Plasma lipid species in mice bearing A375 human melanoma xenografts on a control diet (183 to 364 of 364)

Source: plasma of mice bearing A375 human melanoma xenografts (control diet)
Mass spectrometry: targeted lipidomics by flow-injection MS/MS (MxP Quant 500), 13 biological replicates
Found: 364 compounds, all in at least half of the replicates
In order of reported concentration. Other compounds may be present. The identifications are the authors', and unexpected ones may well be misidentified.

| rank | metabolite |
| --- | --- |
| 183 | TG 16:1_38:4 |
| 184 | PC O-32:1 |
| 185 | TG 18:1_33:2 |
| 186 | TG 18:2_30:0 |
| 187 | PC O-36:0 |
| 188 | TG 20:3_32:1 |
| 189 | TG 17:1_34:2 |
| 190 | TG 20:4_32:0 |
| 191 | HexCer 18:1;O2/20:0 |
| 192 | PC O-34:0 |
| 193 | TG 18:2_36:0 |
| 194 | TG 17:0_36:3 |
| 195 | TG 18:2_33:1 |
| 196 | TG 18:2_35:1 |
| 197 | TG 16:0_36:5 |
| 198 | TG 20:3_36:4 |
| 199 | PC O-40:2 |
| 200 | TG 18:1_38:7 |
| 201 | PC 40:3 |
| 202 | TG 20:0_34:1 |
| 203 | PC 42:6 |
| 204 | TG 16:0_37:3 |
| 205 | TG 18:1_31:0 |
| 206 | TG 16:1_38:5 |
| 207 | TG 18:0_34:3 |
| 208 | TG 20:2_32:1 |
| 209 | TG 18:2_35:2 |
| 210 | TG 16:1_32:2 |
| 211 | TG 18:0_38:6 |
| 212 | TG 18:2_38:6 |
| 213 | SM 18:1;O2/16:1;O |
| 214 | TG 17:2_36:4 |
| 215 | TG 22:5_32:1 |
| 216 | TG 16:0_40:8 |
| 217 | TG 20:4_36:4 |
| 218 | TG 18:1_35:3 |
| 219 | TG 18:3_36:3 |
| 220 | TG 18:1_34:4 |
| 221 | TG 20:1_32:0 |
| 222 | Cer 18:1;O2/24:0 |
| 223 | Cer 18:1;O2/22:0 |
| 224 | TG 16:0_35:3 |
| 225 | TG 17:1_36:3 |
| 226 | TG 14:0_34:0 |
| 227 | TG 22:4_34:2 |
| 228 | TG 20:3_32:0 |
| 229 | PC O-42:1 |
| 230 | LPC 24:0 |
| 231 | PC O-42:2 |
| 232 | PC O-34:3 |
| 233 | Cer 18:1;O2/23:0 |
| 234 | TG 20:3_34:3 |
| 235 | TG 18:3_34:0 |
| 236 | TG 20:5_34:2 |
| 237 | TG 22:6_34:3 |
| 238 | PC 28:1 |
| 239 | TG 18:3_38:5 |
| 240 | TG 20:4_34:3 |
| 241 | TG 16:0_33:2 |
| 242 | TG 18:0_36:5 |
| 243 | TG 18:3_36:1 |
| 244 | PC 34:4 |
| 245 | TG 18:2_30:1 |
| 246 | TG 22:5_32:0 |
| 247 | TG 18:0_30:0 |
| 248 | TG 20:5_36:3 |
| 249 | TG 16:0_38:7 |
| 250 | TG 18:3_32:0 |
| 251 | HexCer 18:1;O2/18:0 |
| 252 | Cer 18:1;O2/16:0 |
| 253 | TG 18:0_32:2 |
| 254 | TG 18:1_30:2 |
| 255 | TG 18:2_33:0 |
| 256 | TG 20:2_32:0 |
| 257 | TG 20:1_32:2 |
| 258 | PC 40:2 |
| 259 | TG 18:1_32:3 |
| 260 | TG 18:3_32:1 |
| 261 | TG 18:3_36:4 |
| 262 | TG 14:0_36:4 |
| 263 | TG 16:0_34:4 |
| 264 | TG 20:2_34:3 |
| 265 | TG 18:3_38:6 |
| 266 | TG 17:1_32:1 |
| 267 | TG 18:1_28:1 |
| 268 | TG 17:2_36:2 |
| 269 | PC 36:6 |
| 270 | PC 42:5 |
| 271 | PC O-32:2 |
| 272 | TG 20:1_26:1 |
| 273 | Hex2Cer 18:1;O2/16:0 |
| 274 | TG 17:0_36:4 |
| 275 | TG 20:3_32:2 |
| 276 | TG 16:0_30:2 |
| 277 | TG 17:2_36:3 |
| 278 | SM 18:1;O2/24:1;O |
| 279 | TG 17:2_38:5 |
| 280 | TG 20:4_32:2 |
| 281 | TG 16:0_32:3 |
| 282 | TG 22:5_34:3 |
| 283 | TG 18:0_38:7 |
| 284 | LPC 28:1 |
| 285 | Hex3Cer 18:1;O2/16:0 |
| 286 | TG 18:2_36:5 |
| 287 | LPC 28:0 |
| 288 | LPC 26:0 |
| 289 | TG 14:0_38:5 |
| 290 | TG 18:1_36:6 |
| 291 | TG 18:1_26:0 |
| 292 | TG 20:3_36:5 |
| 293 | Hex2Cer 18:1;O2/24:1 |
| 294 | TG 16:0_28:1 |
| 295 | PC 42:4 |
| 296 | TG 20:1_30:1 |
| 297 | TG 18:2_33:2 |
| 298 | Cer 18:0;O2/24:1 |
| 299 | TG 14:0_32:2 |
| 300 | TG 17:2_34:3 |
| 301 | Hex3Cer 18:1;O2/24:1 |
| 302 | TG 14:0_38:4 |
| 303 | TG 16:1_36:5 |
| 304 | TG 17:2_38:6 |
| 305 | TG 17:1_34:3 |
| 306 | TG 20:5_34:0 |
| 307 | Cer 18:1;O2/18:0 |
| 308 | LPC 26:1 |
| 309 | TG 20:1_32:3 |
| 310 | TG 18:0_30:1 |
| 311 | Cer 18:1;O2/25:0 |
| 312 | PC 42:0 |
| 313 | TG 18:2_28:0 |
| 314 | TG 14:0_35:2 |
| 315 | TG 20:4_36:5 |
| 316 | PC 42:2 |
| 317 | TG 20:0_32:3 |
| 318 | TG 17:2_34:2 |
| 319 | PC O-30:0 |
| 320 | PC O-44:5 |
| 321 | TG 17:0_32:1 |
| 322 | TG 17:1_36:4 |
| 323 | TG 14:0_35:1 |
| 324 | PC O-42:4 |
| 325 | Cer 18:1;O2/20:0 |
| 326 | PC 32:3 |
| 327 | PC O-44:6 |
| 328 | TG 16:0_36:6 |
| 329 | PC 42:1 |
| 330 | TG 17:0_34:3 |
| 331 | Hex2Cer 18:1;O2/22:0 |
| 332 | TG 18:2_35:3 |
| 333 | TG 18:3_34:3 |
| 334 | TG 20:4_30:0 |
| 335 | TG 18:1_33:3 |
| 336 | Hex2Cer 18:1;O2/18:0 |
| 337 | TG 22:4_32:0 |
| 338 | PC O-44:4 |
| 339 | PC O-44:3 |
| 340 | TG 18:2_34:4 |
| 341 | TG 17:1_36:5 |
| 342 | Hex2Cer 18:1;O2/24:0 |
| 343 | Cer 18:0;O2/22:0 |
| 344 | SM 18:1;O2/20:2 |
| 345 | Hex2Cer 18:1;O2/20:0 |
| 346 | PC O-30:2 |
| 347 | TG 16:1_28:0 |
| 348 | Cer 18:2;O2/24:1 |
| 349 | SM 18:1;O2/26:1 |
| 350 | PC 24:0 |
| 351 | TG 20:0_32:4 |
| 352 | TG 18:3_30:0 |
| 353 | Cer 18:2;O2/22:0 |
| 354 | Hex3Cer 18:1;O2/18:0 |
| 355 | SM 18:1;O2/26:0 |
| 356 | HexCer 18:1;O2/18:1 |
| 357 | Cer 18:2;O2/24:0 |
| 358 | HexCer 18:1;O2/26:1 |
| 359 | Hex3Cer 18:1;O2/26:1 |
| 360 | Cer 18:2;O2/23:0 |
| 361 | Hex3Cer 18:1;O2/22:0 |
| 362 | TG 17:1_38:6 |
| 363 | TG 17:1_38:5 |
| 364 | Hex3Cer 18:1;O2/20:0 |